## Protein content of barley root-tip homogenate after removal of mitotic chromosomes (rows 1–461 of 4157)

Barley cultivar Morex root tips were homogenised, and mitotic chromosomes were removed from the suspension by flow-cytometric sorting. This profile covers what remained, the chromosome-depleted fraction, which serves as a control for proteins that are not chromosome-bound. Peptides were pre-fractionated and identified by tandem mass spectrometry, with spectral counts as a rough measure of abundance.

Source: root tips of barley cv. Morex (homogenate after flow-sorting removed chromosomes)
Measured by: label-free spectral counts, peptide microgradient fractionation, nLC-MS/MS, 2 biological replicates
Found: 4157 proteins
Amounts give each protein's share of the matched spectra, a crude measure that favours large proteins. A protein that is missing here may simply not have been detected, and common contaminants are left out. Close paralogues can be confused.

1. LOC123448935 – Elongation factor 1-alpha: 0.55%
2. A0A287SHN4 – Elongation factor 1-alpha: 0.55%
3. A0A287SHU0 – Elongation factor 1-alpha: 0.55%
4. A0A287SHN6 – Elongation factor 1-alpha: 0.55%
5. A0A287P7E4 – Elongation factor 1-alpha: 0.53%
6. A0A287SV83 – Uncharacterized protein: 0.34%
7. A0A287SV78 – Uncharacterized protein: 0.34%
8. A0A287SV75 – Uncharacterized protein: 0.34%
9. A0A287SV27 – Uncharacterized protein: 0.34%
10. A0A287SV80 – Uncharacterized protein: 0.34%
11. A0A287RR43 – HATPase_c domain-containing protein: 0.31%
12. A0A287RRB7 – HATPase_c domain-containing protein: 0.31%
13. A0A287GJ58 – ATP synthase subunit beta: 0.3%
14. LOC123412063 – Sucrose synthase: 0.27%
15. A0A287VYW6 – Sucrose synthase: 0.27%
16. A0A287TTB0 – Phosphoglycerate kinase: 0.27%
17. A0A287TT66 – Phosphoglycerate kinase: 0.27%
18. A0A287TTC1 – Phosphoglycerate kinase: 0.27%
19. A0A287TTT7 – Phosphoglycerate kinase: 0.27%
20. LOC123444135 – ATP synthase subunit beta: 0.27%
21. A0A287NGL9 – Uncharacterized protein: 0.25%
22. LOC123399600 – Predicted protein: 0.24%
23. A0A287QV74 – Uncharacterized protein: 0.24%
24. A0A287QVI3 – Uncharacterized protein: 0.24%
25. A0A287Q728 – Uncharacterized protein: 0.24%
26. A0A287Q706 – Uncharacterized protein: 0.24%
27. M0X5Z1 – Uncharacterized protein: 0.23%
28. A0A287Q710 – Enolase_C domain-containing protein: 0.23%
29. LOC123395310 – Predicted protein: 0.23%
30. A0A287SV62 – Tr-type G domain-containing protein: 0.22%, seen in 1 of 2
31. LOC123406314 – Glyceraldehyde-3-phosphate dehydrogenase: 0.22%
32. A0A287U7R7 – Glyceraldehyde-3-phosphate dehydrogenase: 0.22%
33. A0A287U800 – Gp_dh_N domain-containing protein: 0.22%
34. M0WQY8 – Uncharacterized protein: 0.22%
35. LOC123424589 – Elongation factor 1-alpha: 0.21%
36. A0A287SS50 – Uncharacterized protein: 0.21%
37. LOC123452148 – Lipoxygenase: 0.21%
38. LOC123449003 – UDP-glucuronate decarboxylase: 0.21%
39. A0A287JW91 – Uncharacterized protein: 0.2%
40. M0VD47 – Uncharacterized protein: 0.2%
41. A0A287JW17 – Uncharacterized protein: 0.2%
42. A0A287JW01 – Uncharacterized protein: 0.2%
43. A0A287JWA7 – Uncharacterized protein: 0.2%
44. A0A287DWL7 – Uncharacterized protein: 0.2%
45. atp1 – ATP synthase subunit alpha: 0.19%
46. A0A287E5S2 – ATP synthase subunit alpha: 0.19%
47. A0A287N0I1 – Ribonuclease: 0.19%
48. A0A287EGT4 – Uncharacterized protein: 0.19%
49. A0A287EGU1 – Uncharacterized protein: 0.19%
50. LOC123430406 – Predicted protein: 0.19%
51. A0A287EGY4 – Uncharacterized protein: 0.19%
52. LOC123434401 – Predicted protein: 0.19%
53. A0A287JEF8 – Adenosylhomocysteinase: 0.18%
54. A0A287SPG0 – S5 DRBM domain-containing protein: 0.18%
55. LOC123447531 – Predicted protein: 0.18%
56. A0A287N409 – Uncharacterized protein: 0.18%
57. A0A287L9L3 – 60S ribosomal protein L18a: 0.18%
58. M0X651 – 60S ribosomal protein L18a: 0.18%
59. M0W8S8 – Uncharacterized protein: 0.18%
60. A0A287GM94 – 60S ribosomal protein L18a: 0.18%
61. F2CSX2 – 60S ribosomal protein L18a: 0.18%
62. A0A287GM74 – 60S ribosomal protein L18a: 0.18%
63. LOC123398932 – Predicted protein: 0.18%
64. A0A287SV50 – Uncharacterized protein: 0.17%, seen in 1 of 2
65. A0A287PPR0 – Ribos_L4_asso_C domain-containing protein: 0.17%
66. A0A287QUE3 – KH type-2 domain-containing protein: 0.17%
67. A0A287QUI2 – KH type-2 domain-containing protein: 0.17%
68. A0A287NWD9 – Protein disulfide-isomerase: 0.17%
69. A0A287NWJ5 – Protein disulfide-isomerase: 0.17%
70. A0A287RUX0 – Ribosomal_L7Ae domain-containing protein: 0.17%
71. A0A287S5U2 – UTP--glucose-1-phosphate uridylyltransferase: 0.16%
72. A0A287R3A1 – Clathrin heavy chain: 0.16%
73. A0A287R3U8 – Clathrin heavy chain: 0.16%
74. A0A287WJX9 – Ribosomal_L7Ae domain-containing protein: 0.16%
75. M0VKS2 – Ribosomal_L7Ae domain-containing protein: 0.16%
76. A0A287WJT2 – Ribosomal_L7Ae domain-containing protein: 0.16%
77. tub2 – Tubulin beta chain: 0.16%
78. A0A287TPD0 – Tubulin beta chain: 0.16%
79. A0A287P7S8 – Histone H2A: 0.16%
80. A0A287P912 – Histone H2A: 0.16%
81. A0A287P917 – Histone H2A: 0.16%
82. A0A287P7V3 – Histone H2A: 0.16%
83. A0A287P7S3 – Histone H2A: 0.16%
84. A0A287P891 – Histone H2A: 0.16%
85. A0A287P7V5 – Histone H2A: 0.16%
86. A0A287PJU2 – 40S ribosomal protein S3a: 0.16%
87. LOC123444704 – phosphoglycerate mutase (2,3-diphosphoglycerate-independent): 0.16%
88. A0A287LW69 – Uncharacterized protein: 0.16%
89. A0A287LWA8 – Uncharacterized protein: 0.16%
90. A0A287NKB7 – Clathrin heavy chain: 0.16%
91. A0A287NKB2 – Clathrin heavy chain: 0.16%
92. A0A287NKN4 – Clathrin heavy chain: 0.16%
93. A0A287NKA4 – Clathrin heavy chain: 0.16%
94. A0A287NKC6 – Clathrin heavy chain: 0.16%
95. M0WNE6 – Uncharacterized protein: 0.15%
96. A0A287LTY0 – Tubulin beta chain: 0.15%
97. A0A287LTW9 – Tubulin beta chain: 0.15%
98. A0A287LTT9 – Tubulin beta chain: 0.15%
99. A0A287Q1P1 – Tubulin beta chain: 0.15%
100. A0A287Q0T6 – Tubulin beta chain: 0.15%
101. tub6 – Tubulin beta chain: 0.15%
102. A0A287E965 – Tubulin beta chain: 0.15%
103. A0A287FZH6 – Tubulin beta chain: 0.15%
104. A0A287FZI0 – Tubulin beta chain: 0.15%
105. A0A287FZH4 – Tubulin beta chain: 0.15%
106. tub4 – Tubulin beta chain: 0.15%
107. A0A287FZI3 – Tubulin beta chain: 0.15%
108. A0A287WF55 – Uncharacterized protein: 0.15%
109. A0A287WFA2 – Uncharacterized protein: 0.15%
110. M0WVM3 – Lipoxygenase: 0.15%
111. LOC123405946 – S-adenosylmethionine synthase: 0.15%
112. A0A287SLM8 – Ribos_L4_asso_C domain-containing protein: 0.15%
113. A0A287EY96 – Ribosomal_L16 domain-containing protein: 0.15%
114. A0A287EYB0 – Ribosomal_L16 domain-containing protein: 0.15%
115. A0A287V0N0 – Elongation factor 1-alpha: 0.15%
116. A0A287V0R4 – Elongation factor 1-alpha: 0.15%
117. A0A287VWE5 – Histone H2A: 0.15%
118. A0A287VWP0 – Histone H2A: 0.15%
119. A0A287K7G2 – Ribosomal_S7 domain-containing protein: 0.15%
120. F2DVU2 – 60S ribosomal protein L13: 0.15%
121. A0A287Q9M9 – Meth_synt_2 domain-containing protein: 0.15%
122. A0A287M2L0 – S5 DRBM domain-containing protein: 0.14%
123. A0A287WRG3 – 60S ribosomal protein L13: 0.14%
124. M0YIA7 – Isocitrate dehydrogenase: 0.14%
125. A0A287E0R3 – Histone H2A: 0.14%
126. A0A287RNR5 – Histone H2A: 0.14%
127. A0A287RP61 – Histone H2A: 0.14%
128. A0A287E0V2 – Histone H2A: 0.14%
129. A0A287RP21 – Histone H2A: 0.14%
130. A0A287UEZ3 – S-adenosylmethionine synthase: 0.14%
131. LOC123406099 – S-adenosylmethionine synthase: 0.14%
132. LOC123406276 – S-adenosylmethionine synthase: 0.14%
133. A0A287UEZ6 – S-adenosylmethionine synthase: 0.14%
134. A0A287PL95 – Uncharacterized protein: 0.14%
135. A0A287JHF7 – D-3-phosphoglycerate dehydrogenase: 0.14%
136. M0YMF1 – Tubulin alpha chain: 0.13%
137. LOC123411776 – Elongation factor 1-gamma 2: 0.13%
138. A0A287FAD4 – Uncharacterized protein: 0.13%
139. A0A287PR32 – 40S ribosomal protein SA: 0.13%
140. A0A287XXZ5 – HATPase_c domain-containing protein: 0.13%
141. A0A287XXN2 – HATPase_c domain-containing protein: 0.13%
142. A0A287XY19 – HATPase_c domain-containing protein: 0.13%
143. A0A287XXN6 – HATPase_c domain-containing protein: 0.13%
144. A0A287XY34 – HATPase_c domain-containing protein: 0.13%
145. LOC123447635 – Tubulin alpha chain: 0.13%
146. A0A287VTH3 – Ribonucleoside-diphosphate reductase: 0.13%
147. A0A287VTH8 – Ribonucleoside-diphosphate reductase: 0.13%
148. A0A287VTF7 – Ribonucleoside-diphosphate reductase: 0.13%
149. tua4 – Tubulin alpha chain: 0.12%
150. A0A287SGW2 – Tubulin alpha chain: 0.12%
151. A0A287SGY3 – Tubulin alpha chain: 0.12%
152. A0A287SGV5 – Tubulin alpha chain: 0.12%
153. A0A287SGV9 – Tubulin alpha chain: 0.12%
154. A0A287SGU7 – Tubulin alpha chain: 0.12%
155. F2DIR3 – 40S ribosomal protein S4: 0.12%
156. M0ZAM5 – S-adenosylmethionine synthase: 0.12%
157. A0A287H4Q8 – Elongation factor 1-alpha: 0.12%, seen in 1 of 2
158. A0A287WMZ7 – Ribosomal protein: 0.12%
159. LOC123407530 – Ribosomal protein: 0.12%
160. F2E6K2 – Predicted protein: 0.12%
161. A0A287IB06 – Uncharacterized protein: 0.12%
162. A0A287IAX1 – Uncharacterized protein: 0.12%
163. A0A287EZP5 – Uncharacterized protein: 0.12%
164. LOC123427074 – Uncharacterized protein: 0.12%
165. LOC123399942 – phosphoenolpyruvate carboxylase: 0.12%
166. M0VF50 – 6-phosphogluconate dehydrogenase decarboxylating: 0.12%
167. M0VF49 – 6-phosphogluconate dehydrogenase decarboxylating: 0.12%
168. A0A287MWN5 – Ribosomal protein: 0.11%
169. A0A287MWN1 – Ribosomal protein: 0.11%
170. A0A287MWQ1 – Ribosomal protein: 0.11%
171. A0A287MWQ3 – Ribosomal protein: 0.11%
172. A0A287MWP9 – Ribosomal protein: 0.11%
173. A0A287MWN8 – Ribosomal protein: 0.11%
174. M0XCF8 – Uncharacterized protein: 0.11%
175. M0V292 – Uncharacterized protein: 0.11%
176. LOC123431137 – Malate dehydrogenase: 0.11%
177. M0X690 – T-complex protein 1 subunit gamma: 0.11%
178. LOC123406363 – Aminopeptidase: 0.11%
179. A0A287XSA4 – Uncharacterized protein: 0.11%
180. M0XFC6 – Uncharacterized protein: 0.11%
181. LOC123403853 – ADP/ATP translocase: 0.11%
182. M0Z1C9 – Ribosomal protein: 0.11%
183. A0A287M0I8 – Ribosomal protein: 0.11%
184. A0A287M0F4 – Ribosomal protein: 0.11%
185. A0A287M0G9 – Ribosomal protein: 0.11%
186. A0A287M0I4 – Ribosomal protein: 0.11%
187. A0A287THA2 – Uncharacterized protein: 0.11%
188. A0A287JES9 – Adenosylhomocysteinase: 0.11%, seen in 1 of 2
189. LOC123452310 – UDP-glucose 6-dehydrogenase: 0.11%
190. A0A287FX82 – Uncharacterized protein: 0.11%
191. M0UL82 – Uncharacterized protein: 0.11%
192. A0A287FX80 – Uncharacterized protein: 0.11%
193. A0A287FX66 – Uncharacterized protein: 0.11%
194. LOC123447439 – Predicted protein: 0.11%
195. M0X5Z0 – Uncharacterized protein: 0.11%, seen in 1 of 2
196. A0A287TJ51 – Uncharacterized protein: 0.11%, seen in 1 of 2
197. A0A287S4M2 – Histone H4: 0.11%
198. M0X5Q3 – Uncharacterized protein: 0.11%
199. A0A287QLG6 – Ribosomal_L2_C domain-containing protein: 0.1%
200. A0A287QLW4 – Ribosomal_L2_C domain-containing protein: 0.1%
201. A0A287EG90 – Methionine S-methyltransferase: 0.1%
202. A0A287EG64 – Methionine S-methyltransferase: 0.1%
203. A0A287WPQ1 – 60S ribosomal protein L27: 0.1%
204. M0UQJ6 – Uncharacterized protein: 0.1%, seen in 1 of 2
205. A0A287QWU2 – Uncharacterized protein: 0.1%, seen in 1 of 2
206. A0A287J4N7 – Ribosomal_S17_N domain-containing protein: 0.1%
207. A0A287J4K8 – Ribosomal_S17_N domain-containing protein: 0.1%
208. A0A287J4J0 – Ribosomal_S17_N domain-containing protein: 0.1%
209. A0A287J4W2 – Ribosomal_S17_N domain-containing protein: 0.1%
210. A0A287J4M0 – Ribosomal_S17_N domain-containing protein: 0.1%
211. A0A287J4T7 – Ribosomal_S17_N domain-containing protein: 0.1%
212. A0A287J4U9 – Ribosomal_S17_N domain-containing protein: 0.1%
213. A0A287J4V7 – Ribosomal_S17_N domain-containing protein: 0.1%
214. A0A287J4N0 – Ribosomal_S17_N domain-containing protein: 0.1%
215. F2EEU3 – Predicted protein: 0.1%
216. A0A287J4S9 – Ribosomal_S17_N domain-containing protein: 0.1%
217. A0A287J4K0 – Ribosomal_S17_N domain-containing protein: 0.1%
218. A0A287J4J4 – Ribosomal_S17_N domain-containing protein: 0.1%
219. F2D483 – 40S ribosomal protein S8: 0.1%
220. A0A287IA97 – 40S ribosomal protein S8: 0.1%
221. F2EAU8 – Predicted protein: 0.1%
222. A0A287U642 – Uncharacterized protein: 0.099%
223. A0A287U6A1 – Uncharacterized protein: 0.099%
224. A0A287U6D9 – Uncharacterized protein: 0.099%
225. A0A287I0F3 – Ribosomal protein L15: 0.099%
226. A0A287I0N4 – Ribosomal protein L15: 0.099%
227. A0A287WYA4 – PfkB domain-containing protein: 0.099%
228. LOC123409930 – phosphopyruvate hydratase: 0.099%, seen in 1 of 2
229. A0A287VK83 – Uncharacterized protein: 0.099%, seen in 1 of 2
230. A0A287VKA5 – Uncharacterized protein: 0.099%, seen in 1 of 2
231. A0A287H270 – 40S ribosomal protein S6: 0.097%
232. A0A287H264 – 40S ribosomal protein S6: 0.097%
233. A0A287VF68 – Uncharacterized protein: 0.097%
234. A0A287VFD1 – Uncharacterized protein: 0.097%
235. M0XW49 – S4 RNA-binding domain-containing protein: 0.097%
236. A0A287M5E2 – Fructose-bisphosphate aldolase: 0.097%
237. A0A287HID1 – S4 RNA-binding domain-containing protein: 0.096%
238. M0XQ24 – Uncharacterized protein: 0.096%
239. A0A287H1L2 – Uncharacterized protein: 0.096%
240. LOC123395235 – Predicted protein: 0.095%
241. A0A287U7Z5 – Glyceraldehyde-3-phosphate dehydrogenase: 0.095%, seen in 1 of 2
242. LOC123452149 – Lipoxygenase: 0.094%
243. A0A287SAT1 – Lipoxygenase: 0.094%
244. A0A287SAR3 – Lipoxygenase: 0.094%
245. A0A287SAQ8 – Lipoxygenase: 0.094%
246. A0A287K550 – Uncharacterized protein: 0.094%
247. A0A287Q1S2 – Coatomer subunit alpha: 0.094%
248. 615K1.1 – Coatomer subunit alpha: 0.094%
249. A0A287EWL1 – Ribosomal_L18e/L15P domain-containing protein: 0.093%
250. M0XLC4 – PfkB domain-containing protein: 0.093%
251. A0A287WXM5 – Ribosomal_S13_N domain-containing protein: 0.091%
252. A0A287WXR0 – Ribosomal_S13_N domain-containing protein: 0.091%
253. A0A287WXF2 – Ribosomal_S13_N domain-containing protein: 0.091%
254. A0A287WXI0 – Ribosomal_S13_N domain-containing protein: 0.091%
255. A0A287WXE1 – Ribosomal_S13_N domain-containing protein: 0.091%
256. A0A287WXJ0 – Ribosomal_S13_N domain-containing protein: 0.091%
257. A0A287J6P3 – Uncharacterized protein: 0.09%
258. A0A287J6L1 – Uncharacterized protein: 0.09%
259. A0A287H2A2 – 40S ribosomal protein S6: 0.089%
260. A0A287M5E0 – Fructose-bisphosphate aldolase: 0.089%
261. F2E598 – Predicted protein: 0.088%
262. A0A287ISE7 – MI domain-containing protein: 0.088%
263. A0A287ISC6 – MI domain-containing protein: 0.088%
264. A0A287IS78 – MI domain-containing protein: 0.088%
265. A0A287ISD1 – MI domain-containing protein: 0.088%
266. M0XTF9 – Uncharacterized protein: 0.087%
267. M0UFA2 – 60S ribosomal protein L18: 0.087%
268. A0A287H8V0 – 60S ribosomal protein L18: 0.087%
269. M0W5Z0 – Uncharacterized protein: 0.087%
270. A0A287R331 – UBA_e1_C domain-containing protein: 0.087%
271. A0A287ISE0 – Uncharacterized protein: 0.086%
272. A0A287ISF7 – Uncharacterized protein: 0.086%
273. A0A287ISE4 – Uncharacterized protein: 0.086%
274. A0A287GDJ7 – Histone H2B: 0.086%
275. F2EFR1 – 40S ribosomal protein S6: 0.085%
276. A0A287HJI7 – Phospho-2-dehydro-3-deoxyheptonate aldolase: 0.085%
277. A0A287F6T5 – Uncharacterized protein: 0.085%
278. A0A287F6U7 – Uncharacterized protein: 0.085%
279. A0A287F6R3 – Uncharacterized protein: 0.085%
280. A0A287F6S1 – Uncharacterized protein: 0.085%
281. LOC123399664 – Pyruvate kinase: 0.084%
282. A0A287QXY8 – Pyruvate kinase: 0.084%
283. M0URS7 – Peptidase_M24 domain-containing protein: 0.084%
284. F2DAF1 – Predicted protein: 0.084%
285. A0A287EXK4 – Ubiquitin-like domain-containing protein: 0.084%
286. A0A287GM33 – Ubiquitin-like domain-containing protein: 0.084%
287. A0A287VIJ0 – Peroxidase: 0.084%
288. A0A287V9D1 – Peptidase_M3 domain-containing protein: 0.083%
289. LOC123403294 – 26S proteasome non-ATPase regulatory subunit 2 homolog: 0.083%
290. A0A287N3Z1 – UDP-glucose 6-dehydrogenase: 0.082%
291. LOC123447527 – UDP-glucose 6-dehydrogenase: 0.082%
292. A0A287TCL5 – Peptidyl-prolyl cis-trans isomerase: 0.081%
293. A0A287TCE0 – Peptidyl-prolyl cis-trans isomerase: 0.081%
294. A0A287X8K8 – 40S ribosomal protein S24: 0.081%
295. LOC123394939 – Actin: 0.081%, seen in 1 of 2
296. A0A287Q2X6 – Alanine--tRNA ligase: 0.081%
297. A0A287Q2Y4 – Alanine--tRNA ligase: 0.081%
298. LOC123447601 – Histone H2B: 0.08%
299. M0X0Z2 – T-complex protein 1 subunit eta: 0.08%
300. M0V6F5 – Coatomer subunit gamma: 0.08%
301. A0A287FAC4 – Coatomer subunit gamma: 0.08%
302. A0A287FA86 – Coatomer subunit gamma: 0.08%
303. A0A287PLI5 – Uncharacterized protein: 0.08%, seen in 1 of 2
304. LOC123449463 – Predicted protein: 0.08%, seen in 1 of 2
305. LOC123449257 – hydroperoxide dehydratase: 0.08%
306. M0XNT1 – S-adenosylmethionine synthase: 0.079%, seen in 1 of 2
307. F2D6E9 – Predicted protein: 0.079%
308. A0A287NN26 – Alanine--tRNA ligase: 0.079%
309. M0V861 – Predicted protein: 0.079%
310. LOC123445302 – Predicted protein: 0.079%
311. A0A287EZH9 – Uncharacterized protein: 0.078%
312. F2DBD4 – 60S acidic ribosomal protein P0: 0.077%
313. A0A287X1T9 – T-complex protein 1 subunit gamma: 0.077%
314. A0A287ILX8 – 14_3_3 domain-containing protein: 0.077%
315. A0A287ILX3 – 14_3_3 domain-containing protein: 0.077%
316. A0A287ILT2 – 14_3_3 domain-containing protein: 0.077%
317. A0A287ILT4 – 14_3_3 domain-containing protein: 0.077%
318. LOC123426924 – 14_3_3 domain-containing protein: 0.077%
319. LOC123444140 – Predicted protein: 0.076%
320. A0A287LBR8 – WD_REPEATS_REGION domain-containing protein: 0.076%
321. A0A287PSF7 – Uncharacterized protein: 0.076%
322. A0A287P6W2 – PEROXIDASE_4 domain-containing protein: 0.076%
323. A0A287P7Q0 – PEROXIDASE_4 domain-containing protein: 0.076%
324. A0A287P6G9 – PEROXIDASE_4 domain-containing protein: 0.076%
325. A0A287WX60 – Glyceraldehyde-3-phosphate dehydrogenase: 0.076%
326. A0A287WX12 – Glyceraldehyde-3-phosphate dehydrogenase: 0.076%
327. A0A287LW87 – Uncharacterized protein: 0.076%, seen in 1 of 2
328. A0A287LW72 – Uncharacterized protein: 0.076%, seen in 1 of 2
329. A0A287SQZ2 – Methylenetetrahydrofolate reductase: 0.076%
330. PFP-ALPHA – Pyrophosphate--fructose 6-phosphate 1-phosphotransferase subunit alpha: 0.076%
331. A0A287LMK4 – Aspartate aminotransferase: 0.075%
332. A0A287LML2 – Aspartate aminotransferase: 0.075%
333. A0A287LML9 – Aspartate aminotransferase: 0.075%
334. M0USC9 – Aspartate aminotransferase: 0.075%
335. A0A287LMP0 – Aspartate aminotransferase: 0.075%
336. A0A287RV78 – Ribosomal_L7Ae domain-containing protein: 0.075%, seen in 1 of 2
337. LOC123410971 – T-complex protein 1 subunit delta: 0.074%
338. A0A287MGX2 – Histone H2A: 0.074%, seen in 1 of 2
339. A0A287K4G5 – AA_TRNA_LIGASE_II domain-containing protein: 0.074%
340. A0A287U2D4 – 40S ribosomal protein S24: 0.073%
341. A0A287U2E9 – 40S ribosomal protein S24: 0.073%
342. F2D510 – 40S ribosomal protein S24: 0.073%
343. A0A287R0T3 – Uncharacterized protein: 0.073%
344. LOC123395716 – ADP-ribosylation factor: 0.073%
345. A0A287R0T2 – Uncharacterized protein: 0.073%
346. A0A287R182 – Uncharacterized protein: 0.073%
347. A0A287L7X3 – Isocitrate dehydrogenase: 0.072%, seen in 1 of 2
348. A0A287L7X4 – Isocitrate dehydrogenase: 0.072%, seen in 1 of 2
349. A0A287L7Y1 – Isocitrate dehydrogenase: 0.072%, seen in 1 of 2
350. A0A287L7Z2 – Isocitrate dehydrogenase: 0.072%, seen in 1 of 2
351. A0A287L7X1 – Isocitrate dehydrogenase: 0.072%, seen in 1 of 2
352. A0A287T7U3 – Histone H2A: 0.072%, seen in 1 of 2
353. A0A287T7W4 – Histone H2A: 0.072%, seen in 1 of 2
354. A0A287T7V3 – Histone H2A: 0.072%, seen in 1 of 2
355. A0A287XKP7 – Histone H2A: 0.072%, seen in 1 of 2
356. A0A287TQY1 – Histone H2A: 0.072%, seen in 1 of 2
357. A0A287T817 – Histone H2A: 0.072%, seen in 1 of 2
358. A0A287T831 – Histone H2A: 0.072%, seen in 1 of 2
359. A0A287T821 – Histone H2A: 0.072%, seen in 1 of 2
360. A0A287K0E8 – Eukaryotic translation initiation factor 3 subunit A: 0.072%
361. A0A287K0F1 – Eukaryotic translation initiation factor 3 subunit A: 0.072%
362. A0A287K0L5 – Eukaryotic translation initiation factor 3 subunit A: 0.072%
363. A0A287K0K5 – Eukaryotic translation initiation factor 3 subunit A: 0.072%
364. A0A287K0E9 – Eukaryotic translation initiation factor 3 subunit A: 0.072%
365. LOC123444460 – Heat shock 70 kDa protein, mitochondrial: 0.071%
366. A0A287LMQ0 – Uncharacterized protein: 0.071%
367. A0A287LMP9 – Uncharacterized protein: 0.071%
368. A0A287LMN1 – Uncharacterized protein: 0.071%
369. A0A287UKT1 – Pyrophosphate--fructose 6-phosphate 1-phosphotransferase subunit alpha: 0.071%
370. A0A287NKN9 – Clathrin heavy chain: 0.07%, seen in 1 of 2
371. A0A287E8A7 – Ribosomal_L7Ae domain-containing protein: 0.07%
372. A0A287G2N1 – Ribosomal_L7Ae domain-containing protein: 0.07%
373. A0A287G2L7 – Ribosomal_L7Ae domain-containing protein: 0.07%
374. A0A2R9J7P9 – Uncharacterized protein: 0.07%
375. A0A2R9J7Q3 – Uncharacterized protein: 0.07%
376. F2DFQ8 – 40S ribosomal protein S3a: 0.07%
377. A0A287F2Y0 – 40S ribosomal protein S3a: 0.07%
378. A0A287F2X4 – 40S ribosomal protein S3a: 0.07%
379. A0A287SE16 – UDP-glucose 6-dehydrogenase: 0.069%, seen in 1 of 2
380. A0A287ISH2 – Ribosomal_L23eN domain-containing protein: 0.068%
381. A0A287RAA9 – Uncharacterized protein: 0.068%, seen in 1 of 2
382. A0A287S948 – Ribosomal_L18_c domain-containing protein: 0.067%
383. A0A287S913 – Ribosomal_L18_c domain-containing protein: 0.067%
384. A0A287S943 – Ribosomal_L18_c domain-containing protein: 0.067%
385. A0A287THB5 – Uncharacterized protein: 0.067%
386. A0A287TH02 – Uncharacterized protein: 0.067%
387. A0A287TGY1 – Uncharacterized protein: 0.067%
388. tub3 – Tubulin beta chain: 0.066%, seen in 1 of 2
389. A0A287XPK5 – Tubulin beta chain: 0.066%, seen in 1 of 2
390. A0A287T3J0 – Uncharacterized protein: 0.066%
391. A0A287T3T5 – Uncharacterized protein: 0.066%
392. A0A287T3K0 – Uncharacterized protein: 0.066%
393. A0A287MWM4 – Uncharacterized protein: 0.066%
394. A0A287K5Y0 – Uncharacterized protein: 0.065%
395. A0A287K606 – Uncharacterized protein: 0.065%
396. A0A287K619 – Uncharacterized protein: 0.065%
397. LOC123442709 – Predicted protein: 0.065%
398. A0A287PHL1 – Uncharacterized protein: 0.065%
399. A0A287R7K7 – Uncharacterized protein: 0.064%
400. A0A287QRV0 – HATPase_c domain-containing protein: 0.064%
401. A0A287QRQ2 – HATPase_c domain-containing protein: 0.064%
402. A0A287MQ02 – S10_plectin domain-containing protein: 0.064%
403. A0A287MPZ0 – S10_plectin domain-containing protein: 0.064%
404. A0A287MPZ2 – S10_plectin domain-containing protein: 0.064%
405. LOC123427242 – Malic enzyme: 0.064%
406. A0A287VK33 – TRANSKETOLASE_1 domain-containing protein: 0.064%
407. A0A287MAM1 – Dolichyl-diphosphooligosaccharide--protein glycosyltransferase subunit 2: 0.063%
408. A0A287PU20 – Aconitate hydratase: 0.063%
409. A0A287X7Y0 – Uncharacterized protein: 0.062%
410. LOC123452734 – Eukaryotic translation initiation factor 3 subunit B: 0.062%
411. A0A287GK50 – Uncharacterized protein: 0.062%
412. A0A287GK67 – Uncharacterized protein: 0.062%
413. A0A287GK38 – Uncharacterized protein: 0.062%
414. A0A287P5K1 – 40S ribosomal protein S7: 0.061%
415. A0A287P5J6 – 40S ribosomal protein S7: 0.061%
416. A0A287P4C4 – 40S ribosomal protein S7: 0.061%
417. LOC123449378 – Predicted protein: 0.061%
418. M0W2C4 – Uncharacterized protein: 0.061%
419. A0A287N3K3 – Uncharacterized protein: 0.061%
420. A0A287UPG1 – Annexin: 0.061%
421. A0A287IDA5 – UVR domain-containing protein: 0.061%
422. M0YW98 – UVR domain-containing protein: 0.061%
423. A0A287IDF0 – UVR domain-containing protein: 0.061%
424. A0A287PL69 – Uncharacterized protein: 0.06%, seen in 1 of 2
425. LOC123448035 – UDP-glucose 6-dehydrogenase: 0.06%
426. A0A287UIJ6 – Uncharacterized protein: 0.06%
427. A0A287N3H4 – Uncharacterized protein: 0.06%
428. A0A287M3L4 – NAD(P)-bd_dom domain-containing protein: 0.06%
429. A0A287M3N2 – NAD(P)-bd_dom domain-containing protein: 0.06%
430. A0A287M3L9 – NAD(P)-bd_dom domain-containing protein: 0.06%
431. A0A287M3N3 – NAD(P)-bd_dom domain-containing protein: 0.06%
432. A0A287PHV8 – Uncharacterized protein: 0.06%
433. A0A287PI65 – Uncharacterized protein: 0.06%
434. A0A287PIX1 – Uncharacterized protein: 0.06%
435. A0A287PI60 – Uncharacterized protein: 0.06%
436. M0XWV3 – Uncharacterized protein: 0.06%
437. A0A287G756 – Delta-1-pyrroline-5-carboxylate synthase: 0.06%
438. A0A287TM13 – Uncharacterized protein: 0.059%
439. A0A287TLV4 – Uncharacterized protein: 0.059%
440. A0A287TLJ0 – Uncharacterized protein: 0.059%
441. A0A287TLJ5 – Uncharacterized protein: 0.059%
442. A0A287TLK4 – Uncharacterized protein: 0.059%
443. A0A287KFH8 – Histone H4: 0.059%, seen in 1 of 2
444. A0A287S4M7 – Histone H4: 0.059%, seen in 1 of 2
445. A0A287RY47 – Histone H4: 0.059%, seen in 1 of 2
446. A0A287GNX0 – Histone H4: 0.059%, seen in 1 of 2
447. A0A287ES82 – Histone H4: 0.059%, seen in 1 of 2
448. A0A287TAF4 – Histone H4: 0.059%, seen in 1 of 2
449. A0A287GFE9 – Histone H4: 0.059%, seen in 1 of 2
450. A0A287TAM5 – Histone H4: 0.059%, seen in 1 of 2
451. A0A287S4H7 – Histone H4: 0.059%, seen in 1 of 2
452. A0A287TBB2 – Histone H4: 0.059%, seen in 1 of 2
453. A0A287XKV0 – Histone H4: 0.059%, seen in 1 of 2
454. A0A287J526 – Histone H4: 0.059%, seen in 1 of 2
455. A0A287TR56 – Histone H4: 0.059%, seen in 1 of 2
456. A0A287G550 – Histone H4: 0.059%, seen in 1 of 2
457. A0A287GEQ6 – Histone H4: 0.059%, seen in 1 of 2
458. A0A287G4N4 – Histone H4: 0.059%, seen in 1 of 2
459. A0A287PBT3 – Histone H4: 0.059%, seen in 1 of 2
460. A0A287J570 – Histone H4: 0.059%, seen in 1 of 2
461. A0A287G553 – Histone H4: 0.059%, seen in 1 of 2

The top is made up of cytoplasmic and mitochondrial proteins: elongation factor 1-alpha, an HSP90-like protein, phosphoglycerate kinase, glyceraldehyde-3-phosphate dehydrogenase, enolase, sucrose synthase and ATP synthase alpha and beta subunits. Histones are not among the highest-ranked proteins, as expected once chromosomes have been removed.